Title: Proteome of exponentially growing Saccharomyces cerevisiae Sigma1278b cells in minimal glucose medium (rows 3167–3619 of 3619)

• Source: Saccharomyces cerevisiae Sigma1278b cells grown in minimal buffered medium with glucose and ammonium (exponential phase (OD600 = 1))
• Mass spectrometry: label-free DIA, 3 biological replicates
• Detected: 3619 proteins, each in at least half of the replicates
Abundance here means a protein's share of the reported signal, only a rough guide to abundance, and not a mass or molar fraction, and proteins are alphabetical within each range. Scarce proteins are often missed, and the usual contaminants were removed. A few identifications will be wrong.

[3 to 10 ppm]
• ACK1
• ADF1
• ADP1
• AGC1
• AIM24
• AIR2
• APL4
• APM3
• APP1
• APS1
• ATG13
• ATG15
• ATG23
• ATG33
• ATG7
• ATM1
• ATP25
• BCH2
• BFA1
• BI3
• BIG1
• BLS1
• BMT5
• BRN1
• BTT1
• BUL2
• CAF120
• CAF40
• CBK1
• CBP2
• CBP3
• CIN4
• CLA4
• COG2
• COG4
• COQ10
• COQ6
• COX11
• CSA1
• CSN12
• CTR3
• CUS1
• CWC22
• DAT1
• DDR48
• DFM1
• DIG2
• DNA2
• DNF1
• DNF2
• DSF2
• EAF1
• EAF3
• ECM9
• EGT2
• ELP6
• EMC4
• ERG29
• ERP3
• FAR11
• FHL1
• FMP16
• FMP25
• FMT1
• GCN2
• GCN4
• GDS1
• GET1
• GET2
• GIP4
• GLG2
• GLN3
• GPB1
• GSC2
• GTR2
• HDA1
• HDA3
• HER1
• HFI1
• HMG2
• HOC1
• HPC2
• HRQ1
• HSH155
• HSH49
• HSL1
• HSL7
• HSU1
• IMP2'
• INA22
• INP51
• INP52
• IOC2
• IOC3
• IRA2
• IRC6
• ISA1
• ISY1
• JIP4
• KAP122
• KCC4
• KEX2
• KIN4
• KRE5
• LAG1
• LDO45
• LNP1
• LRE1
• LRS4
• LUC7
• LYS5
• MAK10
• MDM12
• MDR1
• MED1
• MEF2
• MET18
• MET31
• MGR1
• MHF2
• MIL1
• MLH1
• MNN11
• MNN9
• MOT3
• MPA43
• MRL1
• MRPL10
• MRPL27
• MRX9
• MSG5
• MSH6
• MSL5
• MSM1
• MSN1
• MST1
• MTC3
• MTC4
• MTC5
• MYO3
• NAM9
• NAN1
• NBL1
• NCS2
• NCS6
• NDE2
• NEJ1
• NPR3
• NSE3
• NTH2
• NTR2
• NUF2
• NUP133
• NUS1
• NVJ1
• OCA6
• OKP1
• OMS1
• OPY2
• ORC1
• OSH3
• OST3
• PAP2
• PCL6
• PDC2
• PEP3
• PET20
• PEX1
• PFK26
• PIC2
• PIK1
• PKH3
• PLB3
• PMT4
• PMT6
• POL1
• POL2
• POM33
• POP2
• POP7
• PPS1
• PPZ1
• PPZ2
• PRK1
• PRM4
• PRP18
• PRP2
• PRP3
• PRP9
• PSD1
• PSD2
• PSY3
• PSY4
• PTC6
• PTH1
• PTM1
• PTR3
• PUF2
• RAD2
• RAD52
• RCR2
• RCY1
• RGC1
• RGD2
• RGP1
• RIF1
• RIT1
• RLF2
• ROX1
• RRN10
• RSC58
• RSM27
• RTC5
• SAM37
• SAM50
• SAP30
• SBE22
• SCD5
• SCW11
• SEC11
• SEC5
• SEF1
• SEG2
• SFL1
• SFT2
• SIC1
• SKI3
• SLM2
• SLO1
• SNF5
• SNO1
• SNP1
• SOG2
• SOM1
• SPC98
• SPO73
• SPT10
• SPT20
• SPT23
• SPT7
• SQS1
• SRB5
• SRL2
• SRP21
• SSL2
• SSM4
• SSN2
• SSY5
• STB1
• STE24
• SWI4
• SWT1
• SYG1
• TAF11
• TAO3
• TCB2
• TEC1
• TFB6
• TFC1
• TGL1
• THI20
• THO2
• TIM54
• TOS7
• TPK1
• TPK3
• TPO1
• TRM3
• TRM732
• TRS23
• UBP10
• UGO1
• ULP1
• UTP20
• UTP8
• VAR1
• VEL1
• VID30
• VPH2
• VPS13
• VPS33
• VPS35
• VPS41
• VPS70
• WAR1
• YAP1801
• YBR071W
• YBR096W
• YDL129W
• YDR476C
• YEL043W
• YGR053C
• YGR126W
• YJL133C-A
• YJR098C
• YKL018C-A
• YLH47
• YLR352W
• YLR413W
• YMR102C
• YNG2
• YNL058C
• YNL195C
• YNR048W
• YOR019W
• YPK3
• YPL191C
• YPS7
• YSC84
• YSH1
• YTA6
• ZRC1

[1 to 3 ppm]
• ACM1
• ADY2
• AIM23
• ALG1
• APJ1
• ART5
• ATG11
• ATG16
• ATG31
• AVO1
• BIR1
• BRF1
• CCE1
• CDC26
• CHO1
• CHS1
• COQ4
• COX19
• CPR8
• CTK1
• CTK2
• DGR2
• DIP2
• DOT1
• DSN1
• ECM22
• ECM32
• EMC2
• ENV7
• ESA1
• ESBP6
• ESC2
• FPS1
• GIS4
• GYP1
• HIP1
• IML2
• IOC4
• IRC5
• JEM1
• JJJ1
• LAA1
• LDB19
• LEU3
• LRG1
• MDJ2
• MDS3
• MGA1
• MND2
• MNN10
• MOB2
• MRPL16
• MRPL31
• MSD1
• MSS1
• MSS4
• MUD2
• NDC1
• NFI1
• NKP2
• NTG1
• NUR1
• NUT1
• ODC1
• OGG1
• PCL7
• PEX7
• PGC1
• POM34
• RAD10
• RAD9
• RCF2
• RCO1
• RDS2
• RFX1
• RGM1
• RGT1
• RKR1
• RMD8
• RNT1
• ROD1
• RRI1
• RRN9
• RSM22
• RTC1
• SAC3
• SAS4
• SDH4
• SEN1
• SHE1
• SIP2
• SIZ1
• SMC6
• SNT1
• SPC2
• SRD1
• SSL1
• STF2
• TAD1
• TAF3
• TDA9
• TFB2
• TFC6
• TGL5
• TSC11
• UBR1
• UBX6
• UTP21
• VAB2
• VIR1
• VPS17
• VPS64
• VTS1
• YDL199C
• YGL140C
• YJL016W
• YKL023W
• YKR078W
• YKU80
• YLL032C
• YLR177W
• YLR278C
• YLR281C
• YMR087W
• YNR040W
• YPL077C
• YPL107W
• YPR022C
• YRR1
• ZRG8

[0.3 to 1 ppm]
• CWC23
• MSN4
• PDR1
• POP1
• RTT105
• SPT3
• TMA10
• TPP1
• YKU70

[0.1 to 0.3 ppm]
• CTF18
• ZRT3